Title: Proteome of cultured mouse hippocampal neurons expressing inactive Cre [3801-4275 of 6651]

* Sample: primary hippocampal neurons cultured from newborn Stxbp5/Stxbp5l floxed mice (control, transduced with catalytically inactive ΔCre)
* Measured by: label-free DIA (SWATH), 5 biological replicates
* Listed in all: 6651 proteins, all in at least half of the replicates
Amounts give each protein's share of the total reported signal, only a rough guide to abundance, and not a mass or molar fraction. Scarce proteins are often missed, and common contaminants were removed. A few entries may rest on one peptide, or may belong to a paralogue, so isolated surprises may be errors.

Rank,Symbol,Description,Share (ppm)
3801,Mettl9,Protein-L-histidine N-pros-methyltransferase,35
3802,Rab24,Ras-related protein Rab-24,35
3803,Cracd,Capping protein-inhibiting regulator of actin dynamics,35
3804,Amz2,Archaemetzincin-2,35
3805,Cfap300,Cilia- and flagella-associated protein 300,35
3806,Rimbp2,RIMS-binding protein 2,35
3807,Borcs6,BLOC-1-related complex subunit 6,35
3808,Pcdh7,Protocadherin 7,35
3809,Rbm26,RNA-binding protein 26,35
3810,Sardh,"Sarcosine dehydrogenase, mitochondrial",35
3811,Plekhf2,Pleckstrin homology domain-containing family F member 2,35
3812,Emc10,ER membrane protein complex subunit 10,35
3813,Lars2,"Probable leucine--tRNA ligase, mitochondrial",35
3814,Dnaaf10,Dynein axonemal assembly factor 10,35
3815,Lrp8,Low-density lipoprotein receptor-related protein 8,35
3816,Tax1bp1,Tax1-binding protein 1 homolog,35
3817,Tmem160,Transmembrane protein 160,35
3818,Scfd2,Sec1 family domain-containing protein 2,35
3819,Igdcc4,Immunoglobulin superfamily DCC subclass member 4,35
3820,Pelo,Protein pelota homolog,35
3821,Rgs19,Regulator of G-protein signaling 19,35
3822,Pdk2,"[Pyruvate dehydrogenase (acetyl-transferring)] kinase isozyme 2, mitochondrial",35
3823,Pycr1,"Pyrroline-5-carboxylate reductase 1, mitochondrial",35
3824,Wdr5,WD repeat-containing protein 5,35
3825,Gstk1,Glutathione S-transferase kappa 1,35
3826,Parp12,Protein mono-ADP-ribosyltransferase PARP12,35
3827,Babam2,BRISC and BRCA1-A complex member 2,35
3828,Nt5e,5'-nucleotidase,35
3829,Bag3,BAG family molecular chaperone regulator 3,35
3830,Cnot10,CCR4-NOT transcription complex subunit 10,35
3831,Stum,Protein stum homolog,35
3832,Vrk1,Serine/threonine-protein kinase VRK1,35
3833,Mcm5,DNA replication licensing factor MCM5,35
3834,Trim33,E3 ubiquitin-protein ligase TRIM33,35
3835,Wbp11,WW domain-binding protein 11,35
3836,Ephx2,Bifunctional epoxide hydrolase 2,35
3837,Ugt1a6,UDP-glucuronosyltransferase 1A6,35
3838,Mtpap,"Poly(A) RNA polymerase, mitochondrial",35
3839,Gltp,Glycolipid transfer protein,35
3840,Ncbp2,Nuclear cap-binding protein subunit 2,35
3841,Igbp1,Immunoglobulin-binding protein 1,35
3842,Mvb12b,Multivesicular body subunit 12B,35
3843,Znf512,Zinc finger protein 512,35
3844,Msi2,RNA-binding protein Musashi homolog 2,35
3845,Usp24,Ubiquitin carboxyl-terminal hydrolase 24,35
3846,Telo2,Telomere length regulation protein TEL2 homolog,35
3847,Ppp1r12c,Protein phosphatase 1 regulatory subunit 12C,35
3848,Tbc1d9b,TBC1 domain family member 9B,35
3849,Stau2,Double-stranded RNA-binding protein Staufen homolog 2,35
3850,Ociad2,OCIA domain-containing protein 2,35
3851,Pi4kb,Phosphatidylinositol 4-kinase beta,35
3852,Ubr3,E3 ubiquitin-protein ligase UBR3,35
3853,Cnot9,CCR4-NOT transcription complex subunit 9,35
3854,Spryd7,SPRY domain-containing protein 7,35
3855,Arhgap26,Rho GTPase-activating protein 26,34
3856,Cgnl1,Cingulin-like protein 1,34
3857,Wdr81,WD repeat-containing protein 81,34
3858,Kif1c/Kif1a/Kif1b,Kinesin-like protein KIF1C,34
3859,Cog4,Conserved oligomeric Golgi complex subunit 4,34
3860,Mrps31,Small ribosomal subunit protein mS31,34
3861,Gpcpd1,Glycerophosphocholine phosphodiesterase GPCPD1,34
3862,Zswim8,Zinc finger SWIM domain-containing protein 8,34
3863,Pik3ca,"Phosphatidylinositol 4,5-bisphosphate 3-kinase catalytic subunit alpha isoform",34
3864,Prr36,DUF4596 domain-containing protein,34
3865,Aph1a,Gamma-secretase subunit APH-1A,34
3866,Adam17,Disintegrin and metalloproteinase domain-containing protein 17,34
3867,Ptpn13,Tyrosine-protein phosphatase non-receptor type 13,34
3868,Cnot7,CCR4-NOT transcription complex subunit 7,34
3869,Tspan7,Tetraspanin-7,34
3870,Mtmr3,"Phosphatidylinositol-3,5-bisphosphate 3-phosphatase MTMR3",34
3871,Lemd2,LEM domain-containing protein 2,34
3872,Cnot3,CCR4-NOT transcription complex subunit 3,34
3873,Prune2,Protein prune homolog 2,34
3874,Bcl7c/Bcl7b/Bcl7a,B-cell CLL/lymphoma 7 protein family member C,34
3875,Tomm6,Mitochondrial import receptor subunit TOM6 homolog,34
3876,Tcof1,Treacle protein,34
3877,Ccsap,"Centriole, cilia and spindle-associated protein",34
3878,Agtpbp1,Cytosolic carboxypeptidase 1,34
3879,Shank3,SH3 and multiple ankyrin repeat domains protein 3,34
3880,Mecr,"Enoyl-[acyl-carrier-protein] reductase, mitochondrial",34
3881,Ciao2b,Cytosolic iron-sulfur assembly component 2B,34
3882,Tsc2,Tuberin,34
3883,S100a16,Protein S100-A16,34
3884,Ubr1,E3 ubiquitin-protein ligase UBR1,34
3885,Nf1,Neurofibromin,34
3886,Bcl2l2,Bcl-2-like protein 2,34
3887,S100a13,Protein S100-A13,34
3888,Rundc3b,RUN domain-containing protein 3B,34
3889,Syt7,Synaptotagmin-7,33
3890,Rnf11,RING finger protein 11,33
3891,Adgrb1,Adhesion G protein-coupled receptor B1,33
3892,Carmil2,"Capping protein, Arp2/3 and myosin-I linker protein 2",33
3893,Meak7,MTOR-associated protein MEAK7,33
3894,Dner,Delta and Notch-like epidermal growth factor-related receptor,33
3895,Usp39,Ubiquitin carboxyl-terminal hydrolase 39,33
3896,Fam114a1,Protein Noxp20,33
3897,Dnajc1,DnaJ homolog subfamily C member 1,33
3898,Atg5,Autophagy protein 5,33
3899,Prcp,Lysosomal Pro-X carboxypeptidase,33
3900,Kiaa1549,UPF0606 protein KIAA1549,33
3901,Cep97,Centrosomal protein of 97 kDa,33
3902,Rps6ka3,Ribosomal protein S6 kinase alpha-3,33
3903,Akap5,A-kinase anchor protein 5,33
3904,Ube2v2,Ubiquitin-conjugating enzyme E2 variant 2,33
3905,Cox15,Heme A synthase COX15,33
3906,Psd2,PH and SEC7 domain-containing protein 2,33
3907,Psen1/Psen2,Presenilin-1,33
3908,Tmem223,Transmembrane protein 223,33
3909,Tmeff1,Tomoregulin-1,33
3910,Rgs17,Regulator of G-protein signaling 17,33
3911,Kcnd3,A-type voltage-gated potassium channel KCND3,33
3912,Lmtk3,Serine/threonine-protein kinase LMTK3,33
3913,Spg7,Mitochondrial inner membrane m-AAA protease component paraplegin,33
3914,Gpc2,Glypican-2,33
3915,Tmem9,Proton-transporting V-type ATPase complex assembly regulator TMEM9,33
3916,Trpc4ap,Short transient receptor potential channel 4-associated protein,33
3917,Rp2,Protein XRP2,33
3918,Reep6,Receptor expression-enhancing protein 6,33
3919,Aldh1a7/Aldh1a1,"Aldehyde dehydrogenase, cytosolic 1",33
3920,Tiam1,Rho guanine nucleotide exchange factor TIAM1,33
3921,Prdm2,"PR domain-containing 2, with ZNF domain",33
3922,Tmed5,Transmembrane emp24 domain-containing protein 5,33
3923,Hcn2/Hcn1,Potassium/sodium hyperpolarization-activated cyclic nucleotide-gated channel 2,33
3924,Edf1,Endothelial differentiation-related factor 1,33
3925,Thg1l,Probable tRNA(His) guanylyltransferase,33
3926,Dohh,Deoxyhypusine hydroxylase,33
3927,Thoc6,THO complex subunit 6 homolog,33
3928,Dctn6,Dynactin subunit 6,33
3929,Gpt2,Alanine aminotransferase 2,33
3930,Grid1,"Glutamate receptor ionotropic, delta-1",33
3931,Rars2,"Probable arginine--tRNA ligase, mitochondrial",33
3932,Cntnap4,Contactin-associated protein-like 4,33
3933,Cbs,Cystathionine beta-synthase,33
3934,Ift74,Intraflagellar transport protein 74 homolog,33
3935,Cav1,Caveolin-1,33
3936,Gas6,Growth arrest-specific protein 6,33
3937,Srp14,Signal recognition particle 14 kDa protein,33
3938,Carmil3,"Capping protein, Arp2/3 and myosin-I linker protein 3",33
3939,Synrg,Synergin gamma,33
3940,Mrpl9,Large ribosomal subunit protein bL9m,33
3941,Itgb8,Integrin beta-8,33
3942,Vamp4,Vesicle-associated membrane protein 4,33
3943,Timm9,Mitochondrial import inner membrane translocase subunit Tim9,33
3944,Epha8/Ephb4/Epha5,Ephrin type-A receptor 8,33
3945,Itga5,Integrin alpha-5,33
3946,Ddr1,Epithelial discoidin domain-containing receptor 1,33
3947,Cog3,Conserved oligomeric Golgi complex subunit 3,33
3948,Ppp1r8,Nuclear inhibitor of protein phosphatase 1,33
3949,Prickle2,Prickle-like protein 2,32
3950,Snx24,Sorting nexin-24,32
3951,Smarcd3,SWI/SNF-related matrix-associated actin-dependent regulator of chromatin subfamily D member 3,32
3952,Pex1,Peroxisomal ATPase PEX1,32
3953,Plod2,"Procollagen-lysine,2-oxoglutarate 5-dioxygenase 2",32
3954,Psmg2,Proteasome assembly chaperone 2,32
3955,Tmem35a,Novel acetylcholine receptor chaperone,32
3956,Rnf123,E3 ubiquitin-protein ligase RNF123,32
3957,Jakmip3/Jakmip1,Janus kinase and microtubule-interacting protein 3,32
3958,Cbl,E3 ubiquitin-protein ligase CBL,32
3959,Sntb2,Beta-2-syntrophin,32
3960,Arhgap17,Rho GTPase-activating protein 17,32
3961,Gfer,FAD-linked sulfhydryl oxidase ALR,32
3962,Mau2,MAU2 chromatid cohesion factor homolog,32
3963,Ptpro,Receptor-type tyrosine-protein phosphatase O,32
3964,Cdk7,Cyclin-dependent kinase 7,32
3965,Rab2b,Ras-related protein Rab-2B,32
3966,Trappc2,Trafficking protein particle complex subunit 2,32
3967,Mrps26,Small ribosomal subunit protein mS26,32
3968,Stk3/Stk4,Serine/threonine-protein kinase 3,32
3969,Ralyl,RNA-binding Raly-like protein,32
3970,Samd4a,Protein Smaug homolog 1,32
3971,Ndn,Necdin,32
3972,Amacr,Alpha-methylacyl-CoA racemase,32
3973,Nectin2,Nectin-2,32
3974,Fam234b,Protein FAM234B,32
3975,Vangl2,Vang-like protein 2,32
3976,Bud31,Protein BUD31 homolog,32
3977,Aagab,Alpha- and gamma-adaptin-binding protein p34,32
3978,Mrpl10,Large ribosomal subunit protein uL10m,32
3979,Dhps,Deoxyhypusine synthase,32
3980,Man1b1,"Endoplasmic reticulum mannosyl-oligosaccharide 1,2-alpha-mannosidase",32
3981,Fxyd7,FXYD domain-containing ion transport regulator 7,32
3982,Ttpal,Alpha-tocopherol transfer protein-like,32
3983,Lrrfip1,Leucine-rich repeat flightless-interacting protein 1,32
3984,Lsm14a,Protein LSM14 homolog A,32
3985,Acot2,"Acyl-coenzyme A thioesterase 2, mitochondrial",32
3986,Thumpd3,tRNA (guanine(6)-N(2))-methyltransferase THUMP3,32
3987,Rela,Transcription factor p65,32
3988,Pkn2,Serine/threonine-protein kinase N2,32
3989,Tpmt,Thiopurine S-methyltransferase,32
3990,Flnc,Filamin-C,32
3991,Wwp1/Itch,NEDD4-like E3 ubiquitin-protein ligase WWP1,32
3992,Phf14,PHD finger protein 14,32
3993,Cstf3,Cleavage stimulation factor subunit 3,32
3994,Git2,ARF GTPase-activating protein GIT2,32
3995,Atp2c1,Calcium-transporting ATPase type 2C member 1,32
3996,Adgrb3/Adgrb2,Adhesion G protein-coupled receptor B3,32
3997,Dyrk3,Dual specificity tyrosine-phosphorylation-regulated kinase 3,32
3998,Bicd2,Protein bicaudal D homolog 2,32
3999,Stat2,Signal transducer and activator of transcription 2,32
4000,Mocs3,Adenylyltransferase and sulfurtransferase MOCS3,32
4001,Fry,Protein furry homolog,32
4002,Elp6,Elongator complex protein 6,32
4003,Ipo11,Importin-11,32
4004,Plch2,"1-phosphatidylinositol 4,5-bisphosphate phosphodiesterase eta-2",32
4005,Ctif,CBP80/20-dependent translation initiation factor,32
4006,Dhfr,Dihydrofolate reductase,32
4007,Bpnt2,"Golgi-resident adenosine 3',5'-bisphosphate 3'-phosphatase",32
4008,Nectin3,Nectin-3,32
4009,Mmaa,"Methylmalonic aciduria type A homolog, mitochondrial",31
4010,Decr2,"Peroxisomal 2,4-dienoyl-CoA reductase [(3E)-enoyl-CoA-producing]",31
4011,Gtf2f2,General transcription factor IIF subunit 2,31
4012,Rdh13,Retinol dehydrogenase 13,31
4013,Pgghg,Protein-glucosylgalactosylhydroxylysine glucosidase,31
4014,F3,Tissue factor,31
4015,Cpsf1,Cleavage and polyadenylation specificity factor subunit 1,31
4016,Wwc1,Protein KIBRA,31
4017,Amot,Angiomotin,31
4018,Esyt1,Extended synaptotagmin-1,31
4019,Scrn3,Secernin-3,31
4020,Abca1,Phospholipid-transporting ATPase ABCA1,31
4021,Lpcat4,Lysophospholipid acyltransferase LPCAT4,31
4022,Mical3,[F-actin]-monooxygenase MICAL3,31
4023,Xrcc5,X-ray repair cross-complementing protein 5,31
4024,Thoc3,THO complex subunit 3,31
4025,Mtss2,Protein MTSS 2,31
4026,Eef1akmt2,EEF1A lysine methyltransferase 2,31
4027,Tbl1xr1/Tbl1x,F-box-like/WD repeat-containing protein TBL1XR1,31
4028,Camsap1,Calmodulin-regulated spectrin-associated protein 1,31
4029,Specc1,Cytospin-B,31
4030,Dnajb1,DnaJ homolog subfamily B member 1,31
4031,Mgrn1,E3 ubiquitin-protein ligase MGRN1,31
4032,Svop,Synaptic vesicle 2-related protein,31
4033,Vps18,Vacuolar protein sorting-associated protein 18 homolog,31
4034,Serhl,Serine hydrolase-like protein,31
4035,Stard10,START domain-containing protein 10,31
4036,Gtf2b,Transcription initiation factor IIB,31
4037,Pogz,Pogo transposable element with ZNF domain,31
4038,Mttp,Microsomal triglyceride transfer protein large subunit,31
4039,Plat,Tissue-type plasminogen activator,31
4040,Ttbk1,Tau-tubulin kinase 1,31
4041,Hap1,Huntingtin-associated protein 1,31
4042,Cacng2,Voltage-dependent calcium channel gamma-2 subunit,31
4043,Cpsf2,Cleavage and polyadenylation specificity factor subunit 2,31
4044,Syt3,Synaptotagmin-3,31
4045,Ppcs,Phosphopantothenate--cysteine ligase,31
4046,Arhgap44,Rho GTPase-activating protein 44,31
4047,Smad2/Smad3/Smad9,Mothers against decapentaplegic homolog 2,31
4048,Mettl16,RNA N(6)-adenosine-methyltransferase METTL16,31
4049,Rad21,Double-strand-break repair protein rad21 homolog,31
4050,Parp3,Protein mono-ADP-ribosyltransferase PARP3,31
4051,Nacc1,Nucleus accumbens-associated protein 1,31
4052,Sdc3,Syndecan-3,31
4053,Smcr8,Guanine nucleotide exchange protein SMCR8,31
4054,Larp6,La-related protein 6,31
4055,Coq8a,"Atypical kinase COQ8A, mitochondrial",31
4056,Luzp1,Leucine zipper protein 1,31
4057,Rwdd4,RWD domain-containing protein 4,31
4058,Nup107,Nuclear pore complex protein Nup107,31
4059,Akt1s1,Proline-rich AKT1 substrate 1,31
4060,Slc25a42,Mitochondrial coenzyme A transporter SLC25A42,31
4061,Rap1gap2,Rap1 GTPase-activating protein 2,31
4062,Vps39,Vam6/Vps39-like protein,31
4063,Pih1d1,PIH1 domain-containing protein 1,31
4064,Uggt2,UDP-glucose glycoprotein glucosyltransferase 2,31
4065,Itpk1,Inositol-tetrakisphosphate 1-kinase,31
4066,Hdhd5,Haloacid dehalogenase-like hydrolase domain-containing 5,31
4067,Osbpl3,Oxysterol-binding protein-related protein 3,31
4068,Plscr3,Phospholipid scramblase 3,31
4069,Fibp,Acidic fibroblast growth factor intracellular-binding protein,31
4070,Castor2,Cytosolic arginine sensor for mTORC1 subunit 2,31
4071,Pik3cb,"Phosphatidylinositol 4,5-bisphosphate 3-kinase catalytic subunit beta isoform",31
4072,Prpf38a,Pre-mRNA-splicing factor 38A,31
4073,Upf2,Regulator of nonsense transcripts 2,31
4074,Dcxr,L-xylulose reductase,31
4075,Fbxw25,F-box domain-containing protein,31
4076,Zw10,Centromere/kinetochore protein zw10 homolog,31
4077,Plcxd3,PI-PLC X domain-containing protein 3,31
4078,Ttc38,Tetratricopeptide repeat protein 38,31
4079,Ccdc127,Coiled-coil domain-containing protein 127,31
4080,Txnip,Thioredoxin-interacting protein,31
4081,Slc25a27,Mitochondrial uncoupling protein 4,31
4082,Adnp,Activity-dependent neuroprotector homeobox protein,31
4083,Trp53i11,Tumor protein p53-inducible protein 11,31
4084,Steap3,Metalloreductase STEAP3,31
4085,Dyrk1a,Dual specificity tyrosine-phosphorylation-regulated kinase 1A,31
4086,Man1a2,"Mannosyl-oligosaccharide 1,2-alpha-mannosidase IB",31
4087,Acbd5,Acyl-CoA-binding domain-containing protein 5,31
4088,Pdcd5,Programmed cell death protein 5,31
4089,Selenot,Thioredoxin reductase-like selenoprotein T,31
4090,Dnmt1,DNA (cytosine-5)-methyltransferase 1,31
4091,Gpx7,Glutathione peroxidase 7,31
4092,Fam136a,Protein FAM136A,31
4093,Stx16,Syntaxin-16,31
4094,Ssr3,Translocon-associated protein subunit gamma,31
4095,Ube2b,Ubiquitin-conjugating enzyme E2 B,30
4096,Ube3b,Ubiquitin-protein ligase E3B,30
4097,Q6PIU9,Uncharacterized protein FLJ45252 homolog,30
4098,Nt5c3a,Cytosolic 5'-nucleotidase 3A,30
4099,Tm9sf1,Transmembrane 9 superfamily member 1,30
4100,Slmap,Sarcolemmal membrane-associated protein,30
4101,Apc,Adenomatous polyposis coli protein,30
4102,Ccdc177,Coiled-coil domain-containing protein 177,30
4103,Ralgapa1,Ral GTPase-activating protein subunit alpha-1,30
4104,Magi3,"Membrane-associated guanylate kinase, WW and PDZ domain-containing protein 3",30
4105,Fam162a,Protein FAM162A,30
4106,Frk,Tyrosine-protein kinase FRK,30
4107,Gmpr2,GMP reductase 2,30
4108,Rtn4ip1,"NAD(P)H oxidoreductase RTN4IP1, mitochondrial",30
4109,Npepl1,Probable aminopeptidase NPEPL1,30
4110,Timm23,Mitochondrial import inner membrane translocase subunit Tim23,30
4111,Osbpl5,Oxysterol-binding protein-related protein 5,30
4112,Lama2,Laminin subunit alpha-2,30
4113,Nenf,Neudesin,30
4114,Slc35a2,UDP-galactose translocator,30
4115,Hspb1,Heat shock protein beta-1,30
4116,Zdhhc17,Palmitoyltransferase ZDHHC17,30
4117,Pcmtd1,Protein-L-isoaspartate O-methyltransferase domain-containing protein 1,30
4118,Dpcd,Protein DPCD,30
4119,Nipa1,Magnesium transporter NIPA1,30
4120,Map3k4,Mitogen-activated protein kinase kinase kinase 4,30
4121,Ears2,"Nondiscriminating glutamyl-tRNA synthetase EARS2, mitochondrial",30
4122,Dock11,Dedicator of cytokinesis protein 11,30
4123,Frg1,Protein FRG1,30
4124,Sart1,U4/U6.U5 tri-snRNP-associated protein 1,30
4125,Parn,Poly(A)-specific ribonuclease PARN,30
4126,Frmd8,FERM domain-containing protein 8,30
4127,Rusf1,RUS family member 1,30
4128,Zyg11b,Protein zyg-11 homolog B,30
4129,Raf1,RAF proto-oncogene serine/threonine-protein kinase,30
4130,Wapl,Wings apart-like protein homolog,30
4131,Klc4,Kinesin light chain 4,30
4132,Nos1,Nitric oxide synthase 1,30
4133,Ring1,E3 ubiquitin-protein ligase RING1,30
4134,Camkk1,Calcium/calmodulin-dependent protein kinase kinase 1,30
4135,Ppp1r3e,Protein phosphatase 1 regulatory subunit 3E,30
4136,Ccdc124,Coiled-coil domain-containing protein 124,30
4137,Luc7l,Putative RNA-binding protein Luc7-like 1,30
4138,Dpp9,Dipeptidyl peptidase 9,30
4139,Pak1ip1,p21-activated protein kinase-interacting protein 1,30
4140,Sec61a2,Protein transport protein Sec61 subunit alpha isoform 2,30
4141,Col4a2,Collagen alpha-2(IV) chain,30
4142,Antxr1,Anthrax toxin receptor 1,30
4143,Itih5,Inter-alpha-trypsin inhibitor heavy chain H5,30
4144,Scyl1,N-terminal kinase-like protein,30
4145,Hectd4,HECT domain-containing protein,30
4146,Slc33a1,Acetyl-coenzyme A transporter 1,30
4147,Cyp2d22,Cytochrome P450 CYP2D22,30
4148,Samd4b,Protein Smaug homolog 2,30
4149,Gga3,ADP-ribosylation factor-binding protein GGA3,30
4150,Coq4,"Ubiquinone biosynthesis protein COQ4 homolog, mitochondrial",30
4151,Ubqln4,Ubiquilin-4,30
4152,Anapc1,Anaphase-promoting complex subunit 1,30
4153,Nqo2,Ribosyldihydronicotinamide dehydrogenase [quinone],30
4154,Reps1,RalBP1-associated Eps domain-containing protein 1,30
4155,Mov10,Putative helicase MOV-10,30
4156,Hscb,Iron-sulfur cluster co-chaperone protein HscB,30
4157,Adgrl2,Adhesion G protein-coupled receptor L2,30
4158,Rit2,GTP-binding protein Rit2,29
4159,Son,Protein SON,29
4160,Cdh4,Cadherin-4,29
4161,Fes/Fer,Tyrosine-protein kinase Fes/Fps,29
4162,Gba2,Non-lysosomal glucosylceramidase,29
4163,Ctsz,Cathepsin Z,29
4164,Ppp1r12b,Protein phosphatase 1 regulatory subunit 12B,29
4165,Tmem169,Transmembrane protein 169,29
4166,Ptdss2,Phosphatidylserine synthase 2,29
4167,Gorasp2,Golgi reassembly-stacking protein 2,29
4168,Ssu72,RNA polymerase II subunit A C-terminal domain phosphatase SSU72,29
4169,Atp6v1g2,V-type proton ATPase subunit G 2,29
4170,Oxsm,"3-oxoacyl-[acyl-carrier-protein] synthase, mitochondrial",29
4171,Dctn5,Dynactin subunit 5,29
4172,Cars2,"Probable cysteine--tRNA ligase, mitochondrial",29
4173,Mad2l1,Mitotic spindle assembly checkpoint protein MAD2A,29
4174,Pnck,Calcium/calmodulin-dependent protein kinase type 1B,29
4175,Pawr,PRKC apoptosis WT1 regulator protein,29
4176,Cacna1e,Voltage-dependent R-type calcium channel subunit alpha-1E,29
4177,Abhd17a,Alpha/beta hydrolase domain-containing protein 17A,29
4178,Plcd4,"1-phosphatidylinositol 4,5-bisphosphate phosphodiesterase delta-4",29
4179,Comtd1,Catechol O-methyltransferase domain-containing protein 1,29
4180,Mkrn2,E3 ubiquitin-protein ligase makorin-2,29
4181,Msh6,DNA mismatch repair protein Msh6,29
4182,Cetn1/Cetn2,Centrin-1,29
4183,Fv4,MLV-related proviral Env polyprotein,29
4184,Ints3,Integrator complex subunit 3,29
4185,Mavs,Mitochondrial antiviral-signaling protein,29
4186,Fbxl15,F-box/LRR-repeat protein 15,29
4187,Pnpla6,Patatin-like phospholipase domain-containing protein 6,29
4188,Steap4,Metalloreductase STEAP4,29
4189,Uqcc1,Ubiquinol-cytochrome c reductase complex assembly factor 1,29
4190,Tmtc3,Protein O-mannosyl-transferase TMTC3,29
4191,Rdh5,Retinol dehydrogenase 5,29
4192,Fnbp1l,Formin-binding protein 1-like,29
4193,Kctd5,BTB/POZ domain-containing protein KCTD5,29
4194,Rgs6,Regulator of G-protein signaling 6,29
4195,Phip/Brwd1,PH-interacting protein,29
4196,Rb1cc1,RB1-inducible coiled-coil protein 1,29
4197,Slc4a8,Electroneutral sodium bicarbonate exchanger 1,29
4198,Poldip3,Polymerase delta-interacting protein 3,29
4199,Hspb8,Heat shock protein beta-8,29
4200,Skt,Sickle tail protein,29
4201,Dph2,2-(3-amino-3-carboxypropyl)histidine synthase subunit 2,29
4202,Selenom,Selenoprotein M,29
4203,Mrto4,mRNA turnover protein 4 homolog,29
4204,Tcirg1,V-type proton ATPase subunit a,29
4205,Fut11,GDP-fucose protein O-fucosyltransferase 4,29
4206,Znfx1,NFX1-type zinc finger-containing protein 1,29
4207,Inppl1,"Phosphatidylinositol 3,4,5-trisphosphate 5-phosphatase 2",29
4208,Gpam,"Glycerol-3-phosphate acyltransferase 1, mitochondrial",29
4209,Fmnl1,Formin-like protein 1,29
4210,Cdk13,Cyclin-dependent kinase 13,29
4211,Ciapin1,Anamorsin,29
4212,Slc35b4,Nucleotide sugar transporter SLC35B4,29
4213,Polr2e,"DNA-directed RNA polymerases I, II, and III subunit RPABC1",29
4214,Mtfp1,Mitochondrial fission process protein 1,29
4215,Atp8a2,Phospholipid-transporting ATPase IB,29
4216,Tmem87a,Transmembrane protein 87A,29
4217,Mrpl19,Large ribosomal subunit protein bL19m,29
4218,Igfbp2,Insulin-like growth factor-binding protein 2,29
4219,Znf638,Zinc finger protein 638,29
4220,Tle5,TLE family member 5,29
4221,Snrpb/Snrpn,Small nuclear ribonucleoprotein-associated protein B,29
4222,Homer2,Homer protein homolog 2,29
4223,Otud4,OTU domain-containing protein 4,29
4224,Plce1,"1-phosphatidylinositol 4,5-bisphosphate phosphodiesterase epsilon-1",29
4225,Cnr1,Cannabinoid receptor 1,28
4226,Mrpl47,Large ribosomal subunit protein uL29m,28
4227,Rasgrf2,Ras-specific guanine nucleotide-releasing factor 2,28
4228,Sorl1,Sortilin-related receptor,28
4229,Serpini1,Neuroserpin,28
4230,Pnkp,Bifunctional polynucleotide phosphatase/kinase,28
4231,Cyp20a1,Cytochrome P450 20A1,28
4232,Ccnd1,G1/S-specific cyclin-D1,28
4233,Plcl1,Inactive phospholipase C-like protein 1,28
4234,Gramd4,GRAM domain-containing protein 4,28
4235,Anks1a,Ankyrin repeat and SAM domain-containing protein 1A,28
4236,Rbm22,Pre-mRNA-splicing factor RBM22,28
4237,Smarcd1,SWI/SNF-related matrix-associated actin-dependent regulator of chromatin subfamily D member 1,28
4238,Slitrk3,SLIT and NTRK-like protein 3,28
4239,Dmwd,Dystrophia myotonica WD repeat-containing protein,28
4240,Fam20b,Glycosaminoglycan xylosylkinase,28
4241,Aim2,Interferon-inducible protein AIM2,28
4242,Cdk11b,Cyclin-dependent kinase 11B,28
4243,Ctsl,Procathepsin L,28
4244,Nme7,Nucleoside diphosphate kinase homolog 7,28
4245,Maip1,"m-AAA protease-interacting protein 1, mitochondrial",28
4246,Phaf1,Phagosome assembly factor 1,28
4247,Qrsl1,"Glutamyl-tRNA(Gln) amidotransferase subunit A, mitochondrial",28
4248,Fitm2,Acyl-coenzyme A diphosphatase FITM2,28
4249,Ufm1,Ubiquitin-fold modifier 1,28
4250,Armcx2,Armadillo repeat-containing X-linked protein 2,28
4251,Epb41l4a,Band 4.1-like protein 4A,28
4252,Glt8d1,Glycosyltransferase 8 domain-containing protein 1,28
4253,Smad1/Smad5,Mothers against decapentaplegic homolog 1,28
4254,Podxl,Podocalyxin,28
4255,Kank2,KN motif and ankyrin repeat domain-containing protein 2,28
4256,Rnf141,RING finger protein 141,28
4257,Snx18,Sorting nexin-18,28
4258,Hdgfl3,Hepatoma-derived growth factor-related protein 3,28
4259,Cyp4f3/Cyp4f14,Cytochrome P450 4F3,28
4260,Rimbp3,RIMS-binding protein 3,28
4261,Tspan14,Tetraspanin-14,28
4262,Zcchc24,Zinc finger CCHC domain-containing protein 24,28
4263,Ovca2,Esterase OVCA2,28
4264,Ppp1r10,Serine/threonine-protein phosphatase 1 regulatory subunit 10,28
4265,Ddx50,ATP-dependent RNA helicase DDX50,28
4266,Fam91a1,Protein FAM91A1,28
4267,Brcc3,Lys-63-specific deubiquitinase BRCC36,28
4268,Ebna1bp2,Probable rRNA-processing protein EBP2,28
4269,Casp6,Caspase-6,28
4270,Ldlr/Lrp8,Low-density lipoprotein receptor,28
4271,Fbxw11,F-box/WD repeat-containing protein 11,28
4272,Igfbp3,Insulin-like growth factor-binding protein 3,28
4273,Cacnb4/Cacnb1,Voltage-dependent L-type calcium channel subunit beta-4,28
4274,Ndufaf3,NADH dehydrogenase [ubiquinone] 1 alpha subcomplex assembly factor 3,28
4275,Psd,PH and SEC7 domain-containing protein 1,28